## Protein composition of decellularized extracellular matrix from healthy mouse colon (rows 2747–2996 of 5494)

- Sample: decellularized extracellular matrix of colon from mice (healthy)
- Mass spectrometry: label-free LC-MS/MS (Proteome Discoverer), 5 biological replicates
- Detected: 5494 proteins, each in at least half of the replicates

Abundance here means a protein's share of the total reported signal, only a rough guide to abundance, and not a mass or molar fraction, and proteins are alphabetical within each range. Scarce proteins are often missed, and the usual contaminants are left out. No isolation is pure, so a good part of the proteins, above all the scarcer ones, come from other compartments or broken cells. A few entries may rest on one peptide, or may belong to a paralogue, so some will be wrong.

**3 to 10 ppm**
Aak1 [Q3UHJ0]; Aars2 [Q14CH7]; Aarsd1 [Q3THG9]; Abhd15 [Q5F2F2]; Acaca [Q5SWU9]; Acsm3 [Q3UNX5]; Adam17 [Q9Z0F8]; Adam9 [Q61072]; Adcy5 [P84309]; Adcy8 [P97490]; Ahcy [P50247]; Ankle2 [Q6P1H6]; Anxa4 [P97429]; Apex1 [P28352]; Apoh [Q01339]; Arhgef10l [A2AWP8]; Asns [Q61024]; Atp6v1b2 [P62814]; Atp7a [Q64430]; Babam2 [Q8K3W0]; Bach1 [P97302]; Bak1 [O08734]; Bcas2 [Q9D287]; Bckdhb [Q6P3A8]; Bcl10 [Q9Z0H7].
Bet1 [O35623]; Bin3 [Q9JI08]; Bmpr1a [P36895]; Bola1 [Q9D8S9]; Brd1 [G5E8P1]; Brd4 [Q9ESU6]; Cactin [Q9CS00]; Card11 [Q8CIS0]; Cd74 [P04441]; Cdc42ep4 [Q9JM96]; Cdh11 [P55288]; Cdkn2aip [Q8BI72]; Cep162 [Q6ZQ06]; Cep97 [Q9CZ62]; Cept1 [Q8BGS7]; Cgn [P59242]; Cltb [Q6IRU5]; Cnnm4 [Q69ZF7]; Cog3 [Q8CI04]; Cpne1 [Q8C166]; Cpsf1 [Q9EPU4]; Crebbp [P45481]; Crnkl1 [P63154]; Cul2 [Q9D4H8]; Cul7 [Q8VE73].
Cxcl12 [P40224]; Cybc1 [Q3TYS2]; Cyld [Q80TQ2]; Cyp4f3 [Q99N16]; Dapp1 [Q9QXT1]; Dcp1a [Q91YD3]; Dctn5 [Q9QZB9]; Ddb1 [Q3U1J4]; Ddr2 [Q62371]; Ddx50 [Q99MJ9]; Dhx29 [Q6PGC1]; Diaph3 [Q9Z207]; Dnajb2 [Q9QYI5]; Dstyk [Q6XUX1]; Ecd [Q9CS74]; Eeig2 [Q8BQS4]; Eif2s1 [Q6ZWX6]; Esf1 [Q3V1V3]; Ets1 [P27577]; Exoc3 [Q6KAR6]; Fam114a1 [Q9D281]; Fam98a [Q3TJZ6]; Fbxo22 [Q78JE5]; Fermt1 [P59113]; Frmd8 [Q3UFK8].
G6pdx [Q00612]; Gemin5 [Q8BX17]; Get3 [O54984]; Gigyf2 [Q6Y7W8]; Gimap3 [Q99MI6]; Golga1 [Q9CW79]; Gpsm1 [Q6IR34]; Gtf2f1 [Q3THK3]; H1-0 [P10922]; Hdac2 [P70288]; Hdac3 [O88895]; Helb [Q6NVF4]; Hspb7 [P35385]; Ifi203 [O35368]; Igbp1 [Q61249]; Igkv7-33 [P01632]; Il1b [P10749]; Ints1 [Q6P4S8]; Ints3 [Q7TPD0]; Iqsec2 [Q5DU25]; Irak3 [Q8K4B2]; Irf8 [P23611]; Isg15 [Q64339]; Kat7 [Q5SVQ0]; Kcmf1 [Q80UY2].
Kcnj8 [P97794]; Kif13a [Q9EQW7]; Kifap3 [P70188]; Klhdc8a [Q91XA8]; Klk1 [P15947]; Ktn1 [Q61595]; Lancl2 [Q9JJK2]; Limd2 [Q8BGB5]; Ltbp3 [Q61810]; Man2c1 [Q91W89]; Map2k1 [P31938]; Map2k6 [P70236]; Map3k4 [O08648]; Map6 [Q7TSJ2]; Mapkap1 [Q8BKH7]; Mark3 [Q03141]; Mbl2 [P41317]; Mcam [Q8R2Y2]; Mcm3ap [Q9WUU9]; Mcrs1 [Q99L90]; Mdh2 [P08249]; Mettl26 [Q9DCS2]; Mfn1 [Q811U4]; Mib2 [Q8R516]; Mif [P34884].
Mis18bp1 [Q80WQ8]; Mlkl [Q9D2Y4]; Mmp14 [P53690]; Mospd1 [Q8VEL0]; Mpo [P11247]; Mrpl37 [Q921S7]; Mrps11 [Q9DCA2]; Mrps9 [Q9D7N3]; Msl2 [Q69ZF8]; Msrb3 [Q8BU85]; Myl4 [P09541]; Naa15 [Q80UM3]; Naa35 [Q6PHQ8]; Npm3 [Q9CPP0]; Nptn [P97300]; Nrm [Q8VC65]; Nsd2 [Q8BVE8]; Nt5c [Q9JM14]; Nudt5 [Q9JKX6]; Otub1 [Q7TQI3]; Otud7a [Q8R554]; Ig heavy chain V region MOPC 47A (P01786); P3h3 [Q8CG70]; Pard3b [Q9CSB4]; Pcbp4 [P57724].
Pdgfrb [P05622]; Pea15 [Q62048]; Pip5k1a [P70182]; Pkp3 [Q9QY23]; Plbd1 [Q8VCI0]; Plin3 [Q9DBG5]; Plpp3 [Q99JY8]; Pofut1 [Q91ZW2]; Polr2k [Q63871]; Pom121 [Q8K3Z9]; Ppl [Q9R269]; Ppp1r18 [Q8BQ30]; Ppp2ca [P63330]; Pptc7 [Q6NVE9]; Preb [Q9WUQ2]; Prmt1 [Q9JIF0]; Prune1 [Q8BIW1]; Psd4 [Q8BLR5]; Psma7 [Q9Z2U0]; Psmb6 [Q60692]; Ptprk [P35822]; Rab39b [Q8BHC1]; Rabep2 [Q91WG2]; Rabgap1l [A6H6A9]; Rap1gds1 [E9Q912].
Rasl11a [Q6IMB1]; Rbm4 [Q8C7Q4]; Rbm45 [Q8BHN5]; Reep3 [Q99KK1]; Rfx1 [P48377]; Rgs14 [P97492]; Rhbdf1 [Q6PIX5]; Rhof [Q8BYP3]; Samd4a [Q8CBY1]; Sap18 [O55128]; Sap30 [O88574]; Sash1 [P59808]; Sass6 [Q80UK7]; Sdhb [Q9CQA3]; Sec61b [Q9CQS8]; Sec62 [Q8BU14]; Sestd1 [Q80UK0]; Sh3bp1 [P55194]; Siah1a [P61092]; Slc30a7 [Q9JKN1]; Smarcal1 [Q8BJL0]; Smurf2 [A2A5Z6]; Snap47 [Q8R570]; Snx12 [O70493]; Snx15 [Q91WE1].
Soat1 [Q61263]; Spg7 [Q3ULF4]; Ssr4 [Q62186]; St13 [Q99L47]; Stub1 [Q9WUD1]; Supt4h1a [P63271]; Supt6h [Q62383]; Svs6 [Q64356]; Tamalin [Q9JJA9]; Taok3 [Q8BYC6]; Tbc1d17 [Q8BYH7]; Tbrg4 [Q91YM4]; Tfip11 [Q9ERA6]; Thbd [P15306]; Tmed10 [Q9D1D4]; Tor1aip1 [Q921T2]; Tor1b [Q9ER41]; Tra2b [P62996]; Trabd [Q99JY4]; Trappc12 [Q8K2L8]; Trim31 [Q8R0K2]; Trpm4 [Q7TN37]; Tsg101 [Q61187]; Tspan12 [Q8BKT6]; Tulp3 [O88413].
U2af1l4 [Q8BGJ9]; Ube2m [P61082]; Ube2n [P61089]; Ubp1 [Q811S7]; Usp10 [P52479]; Usp50 [Q6P8X6]; Vapb [Q9QY76]; Vps35 [Q9EQH3]; Wars1 [P32921]; Wdfy1 [E9Q4P1]; Wdr11 [Q8K1X1]; Wdr18 [Q4VBE8]; Wdr41 [Q3UDP0]; Wdr45 [Q91VM3]; Wnk1 [P83741]; Xaf1 [Q5NBU8]; Xrn2 [Q9DBR1]; Ywhag [P61982]; Zc3h18 [Q0P678]; Zcchc9 [Q8R1J3]; Znf330 [Q922H9]; Znf598 [Q80YR4]; Znf652 [Q5DU09]; Znf706 [Q9D115]; Znf800 [Q0VEE6].